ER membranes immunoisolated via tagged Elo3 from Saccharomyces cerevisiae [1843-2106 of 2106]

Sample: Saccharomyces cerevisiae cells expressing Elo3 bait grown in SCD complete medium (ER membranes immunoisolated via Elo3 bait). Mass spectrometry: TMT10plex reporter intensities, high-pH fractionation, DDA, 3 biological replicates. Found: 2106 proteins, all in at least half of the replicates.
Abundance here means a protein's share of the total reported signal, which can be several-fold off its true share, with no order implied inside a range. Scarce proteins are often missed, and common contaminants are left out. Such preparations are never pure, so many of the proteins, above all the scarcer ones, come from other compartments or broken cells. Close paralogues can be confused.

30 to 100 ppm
ABD1 (mRNA cap guanine-N(7) methyltransferase) [P32783]: annotated in: nucleus; AIF1 (Apoptosis-inducing factor 1) [P52923]: annotated in: mitochondrion and nucleus; ASF2 (Anti-silencing protein 2) [P32448]; ATG19 (Autophagy-related protein 19) [P35193]: annotated in: preautophagosomal structure membrane; ATG2 (Autophagy-related protein 2) [P53855]: annotated in: preautophagosomal structure membrane and endoplasmic reticulum; ATG7 (Ubiquitin-like modifier-activating enzyme ATG7) [P38862]: annotated in: cytoplasm and preautophagosomal structure; AVO1 (Target of rapamycin complex 2 subunit AVO1) [Q08236]: annotated in: cell membrane and vacuole; BDP1 (Transcription factor TFIIIB component B'') [P46678]: annotated in: nucleus; BMT6 (25S rRNA (uridine(2843)-N(3))-methyltransferase) [Q12291]: annotated in: cytoplasm and nucleus; CAF130 (Protein CAF130) [P53280]: annotated in: cytoplasm and nucleus; DBF20 (Serine/threonine-protein kinase DBF20) [P32328]; ECM21 (Protein ECM21) [P38167]: annotated in: cytoplasm; FAD1 (Flavin adenine dinucleotide synthase) [P38913]: annotated in: cytoplasm; FPR1 (FK506-binding protein 1) [P20081]: annotated in: cytoplasm and mitochondrion; GAT1 (Transcriptional regulatory protein GAT1) [P43574]: annotated in: nucleus; GDH2 (NAD-specific glutamate dehydrogenase) [P33327]; GDI1 (Rab GDP-dissociation inhibitor) [P39958]: annotated in: cytoplasm; GYP1 (GTPase-activating protein GYP1) [Q08484]: annotated in: Golgi; HDA1 (Histone deacetylase HDA1) [P53973]: annotated in: nucleus; HSH155 (U2 snRNP component HSH155) [P49955]: annotated in: nucleus; IST1 (Vacuolar protein sorting-associated protein IST1) [P53843]: annotated in: cytoplasm and endosome; JIP4 (Uncharacterized protein JIP4) [Q03361]; KAR1 (Cell division control protein KAR1) [P11927]: annotated in: cytoplasm and cytoskeleton; KAR3 (Kinesin-like protein KAR3) [P17119]: annotated in: cytoplasm and cytoskeleton; KIC1 (Serine/threonine-protein kinase KIC1) [P38692]; KTI12 (Protein KTI12) [P34253]: annotated in: cytoplasm and nucleus; LSM12 (Protein LSM12) [P38828]: annotated in: cytoplasm and nucleus; MCM7 (DNA replication licensing factor MCM7) [P38132]: annotated in: cytoplasm and nucleus; MHT1 (Homocysteine S-methyltransferase 1) [Q12525]: annotated in: cytoplasm; MRS1 (Mitochondrial RNA-splicing protein MRS1) [P07266]: annotated in: mitochondrion.
MSR1 (Arginine--tRNA ligase, mitochondrial) [P38714]: annotated in: mitochondrion; MSY1 (Tyrosine--tRNA ligase, mitochondrial) [P48527]: annotated in: mitochondrion; NDE2 (External NADH-ubiquinone oxidoreductase 2, mitochondrial) [Q07500]: annotated in: mitochondrion; NUP49 (Nucleoporin NUP49/NSP49) [Q02199]: annotated in: nucleus and nuclear pore complex; ORC1 (Origin recognition complex subunit 1) [P54784]: annotated in: nucleus; PIH1 (Protein interacting with Hsp90 1) [P38768]: annotated in: cytoplasm and nucleus; PUN1 (Protein PUN1) [Q06991]: annotated in: cell membrane; RAD1 (DNA repair protein RAD1) [P06777]: annotated in: nucleus; RAD26 (DNA repair and recombination protein RAD26) [P40352]: annotated in: nucleus; RAD51 (DNA repair protein RAD51) [P25454]: annotated in: nucleus and chromosome; RDL2 (Thiosulfate sulfurtransferase RDL2, mitochondrial) [Q08742]: annotated in: mitochondrion; REF2 (RNA end formation protein 2) [P42073]: annotated in: nucleus; REI1 (Cytoplasmic 60S subunit biogenesis factor REI1) [P38344]: annotated in: cytoplasm; RGP1 (Guanine nucleotide exchange factor subunit RGP1) [P16664]: annotated in: Golgi; RPD3 (Histone deacetylase RPD3) [P32561]: annotated in: cytoplasm and nucleus; RPL8B (Large ribosomal subunit protein eL8B) [P29453]: annotated in: cytoplasm; RQC1 (Ribosome quality control complex subunit 1) [Q05468]: annotated in: cytoplasm; RRP7 (Ribosomal RNA-processing protein 7) [P25368]: annotated in: nucleus and nucleolus; RTG2 (Retrograde regulation protein 2) [P32608]; SAP1 (Protein SAP1) [P39955]; SCW11 (Probable family 17 glucosidase SCW11) [P53189]: annotated in: secreted and cell wall; SIR4 (Regulatory protein SIR4) [P11978]: annotated in: nucleus; SIS2 (Phosphopantothenoylcysteine decarboxylase subunit SIS2) [P36024]: annotated in: nucleus and cytoplasm; SIZ1 (E3 SUMO-protein ligase SIZ1) [Q04195]: annotated in: cytoplasm and nucleus; SSL1 (General transcription and DNA repair factor IIH subunit SSL1) [Q04673]: annotated in: nucleus; SSY5 (SPS-sensor serine protease component SSY5) [P47002]: annotated in: cell membrane; TAM41 (Phosphatidate cytidylyltransferase, mitochondrial) [P53230]: annotated in: mitochondrion; TDA3 (Putative oxidoreductase TDA3) [P38758]: annotated in: cytoplasm and late endosome; TFB2 (General transcription and DNA repair factor IIH subunit TFB2) [Q02939]: annotated in: nucleus; UBP13 (Ubiquitin carboxyl-terminal hydrolase 13) [P38187].
UPC2 (Sterol uptake control protein 2) [Q12151]: annotated in: nucleus; UTR1 (NAD(+) kinase) [P21373]; VHT1 (Vitamin H transporter) [P53241]: annotated in: cell membrane; VPS34 (Phosphatidylinositol 3-kinase VPS34) [P22543]: annotated in: Golgi and endosome membrane; WAR1 (Weak acid resistance protein 1) [Q03631]: annotated in: nucleus; WWM1 (WW domain-containing protein WWM1) [P43582]: annotated in: cytoplasm and nucleus; YBR138C (Uncharacterized protein YBR138C) [P38277]: annotated in: cytoplasm; YDL073W (UPF0592 protein YDL073W) [Q07454]; YGR127W (Uncharacterized protein YGR127W) [P53275]; YIR035C (Uncharacterized oxidoreductase YIR035C) [P40579]; YLR278C (Uncharacterized transcriptional regulatory protein YLR278C) [Q05854]: annotated in: nucleus; YLR287C (Uncharacterized protein YLR287C) [Q05881]: annotated in: cytoplasm.

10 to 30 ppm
ACF4 (Assembly-complementing factor 4) [P47129]; AGE1 (ADP-ribosylation factor GTPase-activating protein effector protein 1) [Q04412]: annotated in: cytoplasm; AIM39 (Altered inheritance of mitochondria protein 39, mitochondrial) [Q08223]: annotated in: mitochondrion; ALY2 (Arrestin-related trafficking adapter 3) [P47029]: annotated in: cytoplasm; ARD1 (N-terminal acetyltransferase A complex catalytic subunit ARD1) [P07347]: annotated in: cytoplasm; ART10 (Arrestin-related trafficking adapter 10) [P18634]: annotated in: cytoplasm; ASH1 (Transcriptional regulatory protein ASH1) [P34233]: annotated in: nucleus; ATF1 (Alcohol O-acetyltransferase 1) [P40353]: annotated in: lipid droplet and endoplasmic reticulum; ATG1 (Serine/threonine-protein kinase ATG1) [P53104]: annotated in: cytoplasm and preautophagosomal structure membrane; ATP5 (ATP synthase subunit 5, mitochondrial) [P09457]: annotated in: mitochondrion; BCH1 (Protein BCH1) [Q05029]: annotated in: Golgi; BDH2 (Probable diacetyl reductase [(R)-acetoin forming] 2) [P39713]: annotated in: cytoplasm and nucleus; BNI4 (Protein BNI4) [P53858]; BRN1 (Condensin complex subunit 2) [P38170]: annotated in: nucleus and cytoplasm; CAP2 (F-actin-capping protein subunit beta) [P13517]: annotated in: cytoplasm and cytoskeleton; CCZ1 (Vacuolar fusion protein CCZ1) [P38273]: annotated in: endosome and multivesicular body membrane; CDC11 (Cell division control protein 11) [P32458]: annotated in: membrane and bud neck; CDC123 (Translation initiation factor eIF2 assembly protein) [Q05791]: annotated in: cytoplasm; CHS7 (Chitin synthase export chaperone) [P38843]: annotated in: endoplasmic reticulum; CIS3 (Cell wall mannoprotein CIS3) [P47001]: annotated in: secreted and cell wall.
CLP1 (mRNA cleavage and polyadenylation factor CLP1) [Q08685]: annotated in: nucleus; CMD1 (Calmodulin) [P06787]: annotated in: cytoplasm and cytoskeleton; CNA1 (Serine/threonine-protein phosphatase 2B catalytic subunit A1) [P23287]; COG2 (Conserved oligomeric Golgi complex subunit 2) [P53271]: annotated in: Golgi; CPD1 (2',3'-cyclic-nucleotide 3'-phosphodiesterase) [P53314]: annotated in: Golgi; CTK2 (CTD kinase subunit beta) [P46962]: annotated in: nucleus and nucleolus; CUZ1 (CDC48-associated ubiquitin-like/zinc finger protein 1) [P53899]: annotated in: cytoplasm and nucleus; DBP6 (ATP-dependent RNA helicase DBP6) [P53734]: annotated in: nucleus and nucleolus; DCD1 (Deoxycytidylate deaminase) [P06773]; DEP1 (Transcriptional regulatory protein DEP1) [P31385]: annotated in: cytoplasm and nucleus; DFR1 (Dihydrofolate reductase) [P07807]; DPH6 (Diphthine--ammonia ligase) [Q12429]: annotated in: cytoplasm; DSS1 (Exoribonuclease II, mitochondrial) [P39112]: annotated in: mitochondrion; EAR1 (Protein EAR1) [Q03212]: annotated in: endosome membrane and vacuole; ECM10 (Heat shock protein SSC3, mitochondrial) [P39987]: annotated in: mitochondrion; ECM30 (Protein ECM30) [Q06673]: annotated in: cytoplasm; ECM38 (Glutathione hydrolase proenzyme) [Q05902]: annotated in: vacuole; ECM5 (Protein ECM5) [Q03214]: annotated in: nucleus; ERG7 (Lanosterol synthase ERG7) [P38604]: annotated in: lipid droplet and endoplasmic reticulum; EXO70 (Exocyst complex component EXO70) [P19658]: annotated in: cytoplasmic vesicle and secretory vesicle.
FKH2 (Fork head protein homolog 2) [P41813]: annotated in: nucleus and cytoplasm; FMP30 (N-acyl-phosphatidylethanolamine-hydrolyzing phospholipase D, mitochondrial) [Q02883]: annotated in: mitochondrion; GCR2 (Glycolytic genes transcriptional activator GCR2) [Q01722]: annotated in: nucleus; GIS1 (Transcriptional activator/repressor GIS1) [Q03833]: annotated in: nucleus; GND2 (6-phosphogluconate dehydrogenase, decarboxylating 2) [P53319]; GRX5 (Monothiol glutaredoxin-5, mitochondrial) [Q02784]: annotated in: mitochondrion; HFA1 (Acetyl-CoA carboxylase, mitochondrial) [P32874]: annotated in: mitochondrion; HIF1 (HAT1-interacting factor 1) [Q12373]: annotated in: nucleus; HIR2 (Protein HIR2) [P32480]: annotated in: nucleus and chromosome; HOS2 (Probable histone deacetylase HOS2) [P53096]: annotated in: nucleus; ICP55 (Intermediate cleaving peptidase 55) [P40051]: annotated in: nucleus and mitochondrion; IES4 (Ino eighty subunit 4) [Q08561]: annotated in: nucleus; IMO32 (Probable alcohol acetyltransferase) [P53219]: annotated in: mitochondrion; IOC4 (ISWI one complex protein 4) [Q04213]: annotated in: nucleus; JNM1 (Nuclear migration protein JNM1) [P36224]: annotated in: cytoplasm and cytoskeleton; KAP104 (Importin subunit beta-2) [P38217]: annotated in: cytoplasm and nucleus; KOG1 (Target of rapamycin complex 1 subunit KOG1) [P38873]: annotated in: cell membrane and vacuole; KSS1 (Mitogen-activated protein kinase KSS1) [P14681]: annotated in: nucleus and cytoplasm; LOS1 (Exportin-T) [P33418]: annotated in: nucleus and cytoplasm; LSB6 (Phosphatidylinositol 4-kinase LSB6) [P42951]: annotated in: cell membrane and vacuole.
MED4 (Mediator of RNA polymerase II transcription subunit 4) [Q12343]: annotated in: nucleus; MKS1 (Negative regulator of RAS-cAMP pathway) [P34072]: annotated in: nucleus; MLF3 (Protein MLF3) [P32047]: annotated in: cytoplasm; MMF1 (Protein MMF1, mitochondrial) [P40185]: annotated in: mitochondrion; MMS1 (E3 ubiquitin-protein ligase linker protein MMS1) [Q06211]: annotated in: nucleus; MOB2 (CBK1 kinase activator protein MOB2) [P43563]: annotated in: nucleus and cytoplasm; MPD1 (Protein disulfide-isomerase MPD1) [Q12404]: annotated in: endoplasmic reticulum; MRP1 (Small ribosomal subunit protein mS43) [P10662]: annotated in: mitochondrion; MRPL38 (Large ribosomal subunit protein uL14m) [P35996]: annotated in: mitochondrion; MSD1 (Aspartate--tRNA ligase, mitochondrial) [P15179]: annotated in: mitochondrion; NAM2 (Leucine--tRNA ligase, mitochondrial) [P11325]: annotated in: mitochondrion; NCS2 (Cytoplasmic tRNA 2-thiolation protein 2) [P53923]: annotated in: cytoplasm; NNF1 (Kinetochore-associated protein NNF1) [P47149]: annotated in: nucleus and chromosome; NSA2 (Ribosome biogenesis protein NSA2) [P40078]: annotated in: nucleus and nucleolus; OKP1 (Inner kinetochore subunit OKP1) [P53298]: annotated in: nucleus and chromosome; OSH6 (Oxysterol-binding protein homolog 6) [Q02201]: annotated in: cytoplasm and cell membrane; PBP2 (PAB1-binding protein 2) [P38151]: annotated in: nucleus; PBY1 (Probable tubulin--tyrosine ligase PBY1) [P38254]: annotated in: cytoplasm and p-body; PEA2 (Protein PEA2) [P40091]; PET117 (Protein PET117, mitochondrial) [Q02771]: annotated in: mitochondrion.
PIN3 ([PSI+] inducibility protein 3) [Q06449]: annotated in: cytoplasm and nucleus; POA1 (ADP-ribose 1''-phosphate phosphatase) [P38218]; POL12 (DNA polymerase alpha subunit B) [P38121]: annotated in: nucleus; PRP31 (Pre-mRNA-processing factor 31) [P49704]: annotated in: nucleus; PRP42 (U1 small nuclear ribonucleoprotein component PRP42) [Q03776]: annotated in: nucleus; PRS2 (Ribose-phosphate pyrophosphokinase 2) [P38620]: annotated in: cytoplasm; PSP1 (Protein PSP1) [P50896]: annotated in: cytoplasm and mitochondrion; PUS4 (tRNA pseudouridine synthase 4) [P48567]: annotated in: nucleus and mitochondrion; RAD52 (DNA repair and recombination protein RAD52) [P06778]: annotated in: nucleus; RAD53 (Serine/threonine-protein kinase RAD53) [P22216]: annotated in: nucleus; RAD9 (DNA repair protein RAD9) [P14737]: annotated in: nucleus; RAM2 (Protein farnesyltransferase/geranylgeranyltransferase type-1 subunit alpha) [P29703]: annotated in: cytoplasm; RCO1 (Transcriptional regulatory protein RCO1) [Q04779]: annotated in: nucleus; RCR2 (Protein RCR2) [Q03446]: annotated in: membrane; RDS2 (Regulator of drug sensitivity 2) [P19541]: annotated in: cytoplasm and nucleus; RET1 (DNA-directed RNA polymerase III subunit RPC2) [P22276]: annotated in: nucleus; RFA3 (Replication factor A protein 3) [P26755]: annotated in: nucleus; RFM1 (Repression factor of MSEs protein 1) [Q12192]: annotated in: nucleus; RFX1 (RFX-like DNA-binding protein RFX1) [P48743]; RGL1 (RHO1 GEF localizing protein 1) [Q12194].
RIC1 (Guanine nucleotide exchange factor subunit RIC1) [P40395]: annotated in: Golgi; RIM20 (pH-response regulator protein palA/RIM20) [Q12033]: annotated in: cytoplasm and nucleus; RIX1 (Pre-rRNA-processing protein RIX1) [P38883]: annotated in: nucleus; RMI1 (RecQ-mediated genome instability protein 1) [Q02685]: annotated in: cytoplasm and nucleus; RNH1 (Ribonuclease H) [Q04740]; ROD1 (Protein ROD1) [Q02805]: annotated in: membrane; RPC40 (DNA-directed RNA polymerases I and III subunit RPAC1) [P07703]: annotated in: nucleus and nucleolus; RPM2 (Ribonuclease P protein component, mitochondrial) [Q02773]: annotated in: mitochondrion; RSA4 (Ribosome assembly protein 4) [P25382]: annotated in: nucleus and nucleolus; RSC1 (Chromatin structure-remodeling complex subunit RSC1) [P53236]: annotated in: nucleus; RTK1 (Probable serine/threonine-protein kinase RTK1) [Q12100]; RTP1 (RNA polymerase II assembly factor RTP1) [Q12751]: annotated in: cytoplasm; RTT101 (Cullin-8) [P47050]: annotated in: cytoplasm and nucleus; RTT106 (Histone chaperone RTT106) [P40161]: annotated in: nucleus and chromosome; SAP190 (SIT4-associating protein SAP190) [P36123]: annotated in: cytoplasm; SEG2 (Eisosome protein SEG2) [P34250]: annotated in: cell membrane; SLT2 (Mitogen-activated protein kinase SLT2/MPK1) [Q00772]; SLU7 (Pre-mRNA-splicing factor SLU7) [Q02775]: annotated in: nucleus; SNU13 (13 kDa ribonucleoprotein-associated protein) [P39990]: annotated in: nucleus and nucleolus; SNX3 (Sorting nexin-3) [Q08826]: annotated in: cytoplasm and Golgi.
SOK2 (Protein SOK2) [P53438]: annotated in: nucleus; SOL2 (6-phosphogluconolactonase-like protein 2) [P37262]: annotated in: cytoplasm; SOV1 (Protein SOV1, mitochondrial) [Q04748]: annotated in: mitochondrion; SPP382 (Pre-mRNA-splicing factor SPP382) [Q06411]: annotated in: cytoplasm and nucleus; SRB2 (Mediator of RNA polymerase II transcription subunit 20) [P34162]: annotated in: nucleus; SRO7 (Lethal(2) giant larvae protein homolog SRO7) [Q12038]: annotated in: cytoplasm and cell membrane; SSU72 (RNA polymerase II subunit A C-terminal domain phosphatase SSU72) [P53538]: annotated in: nucleus; STE4 (Guanine nucleotide-binding protein subunit beta) [P18851]; STR2 (Cystathionine gamma-synthase) [P47164]: annotated in: cytoplasm and nucleus; SWD3 (COMPASS component SWD3) [P38123]: annotated in: nucleus and chromosome; SWE1 (Mitosis inhibitor protein kinase SWE1) [P32944]: annotated in: bud neck and nucleus; SYF2 (Pre-mRNA-splicing factor SYF2) [P53277]: annotated in: nucleus; SYO1 (Synchronized import protein 1) [Q07395]: annotated in: cytoplasm and nucleus; TAD1 (tRNA-specific adenosine deaminase 1) [P53065]; TAF8 (Transcription initiation factor TFIID subunit 8) [Q03750]: annotated in: nucleus; TBF1 (Protein TBF1) [Q02457]: annotated in: nucleus and chromosome; TEX1 (Protein TEX1) [P53851]: annotated in: nucleus; TFC7 (Transcription factor tau 55 kDa subunit) [Q12415]: annotated in: nucleus; TPT1 (tRNA 2'-phosphotransferase) [Q12272]; TRI1 (Protein TRI1) [Q05024]: annotated in: cytoplasm and nucleus.
TRS130 (Trafficking protein particle complex II-specific subunit 130) [Q03660]: annotated in: Golgi; TUB3 (Tubulin alpha-3 chain) [P09734]: annotated in: cytoplasm and cytoskeleton; TYW3 (tRNA wybutosine-synthesizing protein 3) [P53177]; UBC12 (NEDD8-conjugating enzyme UBC12) [P52491]; UME6 (Transcriptional regulatory protein UME6) [P39001]: annotated in: nucleus; URC2 (Uracil catabolism protein 2) [Q04411]: annotated in: cytoplasm and nucleus; VID22 (Vacuolar import and degradation protein 22) [Q05934]: annotated in: cell membrane and nucleus; VPS24 (Vacuolar protein-sorting-associated protein 24) [P36095]: annotated in: endosome membrane and endomembrane system; VPS33 (Vacuolar protein sorting-associated protein 33) [P20795]: annotated in: vacuole; VPS41 (Vacuolar protein sorting-associated protein 41) [P38959]: annotated in: vacuole; VPS9 (Vacuolar protein sorting-associated protein 9) [P54787]: annotated in: cytoplasm; XRS2 (DNA repair protein XRS2) [P33301]: annotated in: nucleus and chromosome; YAP3 (AP-1-like transcription factor YAP3) [P38749]: annotated in: cytoplasm and nucleus; YDL144C (Uncharacterized protein YDL144C) [Q07589]: annotated in: cytoplasm and nucleus; YHC1 (U1 small nuclear ribonucleoprotein C) [Q05900]: annotated in: nucleus; YHR122W (MIP18 family protein YHR122W) [P38829]; YHR202W (Uncharacterized protein YHR202W) [P38887]: annotated in: vacuole; YKL133C (Protein MRG3-like) [P36066]: annotated in: membrane; YKR078W (Uncharacterized protein YKR078W) [P36158]; YKU70 (ATP-dependent DNA helicase II subunit 1) [P32807]: annotated in: nucleus and chromosome.
YLF2 (Obg-like ATPase homolog) [P38746]: annotated in: mitochondrion; YLL032C (KH domain-containing protein YLL032C) [Q07834]: annotated in: cytoplasm; YLL054C (Uncharacterized transcriptional regulatory protein YLL054C) [Q12244]: annotated in: nucleus; YLR108C (BTB/POZ domain-containing protein YLR108C) [Q12259]: annotated in: nucleus; YLR118C (Acyl-protein thioesterase 1) [Q12354]: annotated in: cytoplasm and nucleus; YMR124W (Uncharacterized protein YMR124W) [P39523]; YNG2 (Chromatin modification-related protein YNG2) [P38806]: annotated in: nucleus; YNL058C (Vacuolar membrane protein YNL058C) [P53947]: annotated in: vacuole; YNL193W (Uncharacterized protein YNL193W) [P53870]; YNL208W (Uncharacterized protein YNL208W) [P40159]: annotated in: mitochondrion; YOR022C (Probable phospholipase YOR022C, mitochondrial) [Q12204]: annotated in: mitochondrion; YOR289W (Uncharacterized protein YOR289W) [Q12012]; YPL150W (Putative serine/threonine-protein kinase YPL150W) [Q12152]; YSH1 (Endoribonuclease YSH1) [Q06224]: annotated in: nucleus.

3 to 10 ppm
BUD7 (Bud site selection protein 7) [Q08754]: annotated in: Golgi; CCM1 (Mitochondrial 15S rRNA processing factor CCM1) [P48237]: annotated in: mitochondrion; IBA57 (Iron-sulfur cluster assembly factor IBA57, mitochondrial) [P47158]: annotated in: mitochondrion; ISM1 (Isoleucine--tRNA ligase, mitochondrial) [P48526]: annotated in: mitochondrion; LRS4 (Monopolin complex subunit LRS4) [Q04087]: annotated in: nucleus and nucleolus; MSW1 (Tryptophan--tRNA ligase, mitochondrial) [P04803]: annotated in: mitochondrion; MTR10 (mRNA transport regulator MTR10) [Q99189]: annotated in: nucleus; PPH3 (Serine/threonine-protein phosphatase 4 catalytic subunit) [P32345]: annotated in: cytoplasm and nucleus.
RBA50 (RNA polymerase II-associated protein RBA50) [Q04418]: annotated in: cytoplasm; RSE1 (Pre-mRNA-splicing factor RSE1) [Q04693]: annotated in: nucleus; RSM10 (Small ribosomal subunit protein uS10m) [Q03201]: annotated in: mitochondrion; SDH8 (Succinate dehydrogenase assembly factor 4, mitochondrial) [P38345]: annotated in: mitochondrion; SRN2 (Protein SRN2) [Q99176]: annotated in: cytoplasm and endosome; SSB2 (Ribosome-associated molecular chaperone SSB2) [P40150]: annotated in: cytoplasm; TMA20 (Translation machinery-associated protein 20) [P89886]: annotated in: cytoplasm; VPS15 (Serine/threonine-protein kinase VPS15) [P22219]: annotated in: Golgi and endosome membrane.
YGP1 (Protein YGP1) [P38616]: annotated in: secreted; YGR117C (Uncharacterized protein YGR117C) [P53270].